## Sus scrofa Actinin alpha 2 (ACTN2)

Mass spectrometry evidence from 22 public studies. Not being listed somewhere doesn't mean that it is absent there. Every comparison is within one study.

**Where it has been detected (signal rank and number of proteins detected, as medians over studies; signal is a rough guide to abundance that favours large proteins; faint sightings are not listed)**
heart	rank 7 of 1400 (1 study)
vocal fold	rank 8 of 1600 (1 study)
longissimus dorsi muscle	rank 16 of 5100 (1 study)
heart left ventricle	rank 18 of 2400 (2 studies, 6 to 31)
skeletal muscle	rank 24 of 1900 (2 studies, 24 to 25)
heart	rank 44 of 2400 (1 study)
caudate nucleus	rank 120 of 5100 (1 study)
cecum	rank 110 of 3500 (1 study)
pancreatic ductal organoids	rank 190 of 8300 (1 study)
skeletal muscle	rank 65 of 780 (1 study)
fermented sausage (Sus scrofa with Lactococcus lactis)	rank 100 of 1900 (1 study)
right atrium	rank 210 of 5200 (1 study)
duodenum	rank 180 of 3500 (1 study)
left atrium	rank 230 of 5200 (1 study)
right ventricle	rank 250 of 5000 (1 study)
stomach pylorus	rank 220 of 3000 (1 study)
distal colon	rank 250 of 3200 (1 study)
left ventricle	rank 340 of 5000 (1 study)
proximal colon	rank 290 of 3500 (1 study)
jejunum	rank 290 of 3500 (1 study)
stomach fundus	rank 250 of 2400 (1 study)
small intestine submucosa	rank 200 of 1300 (1 study)
lung	rank 380 of 4600 (1 study)
lung	rank 610 of 6100 (1 study)
blood plasma	rank 270 of 1000 (1 study)
peripheral blood mononuclear cells	rank 470 of 2800 (1 study)
ileum	rank 760 of 3300 (1 study)
cerebral cortex	rank 1200 of 4600 (1 study)
pancreas	rank 2300 of 6500 (2 studies, 2100 to 2500)
endometrium	rank 2500 of 5100 (1 study)
anterior pituitary cells	rank 4500 of 6400 (1 study)

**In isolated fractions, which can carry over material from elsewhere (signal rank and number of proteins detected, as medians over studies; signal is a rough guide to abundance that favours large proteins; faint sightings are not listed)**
heart, extracellular matrix	rank 56 of 530 (1 study)

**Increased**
longissimus dorsi muscle of large-body Lijiang pigs; 6 months vs 0 months old, large-body Lijiang pigs: 2x (n=3)

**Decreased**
skeletal muscle (tibialis cranialis) of 3.5-month-old pigs; Duchenne muscular dystrophy model (DMD exon 52 deletion) vs wild type: 1.9x (n=3)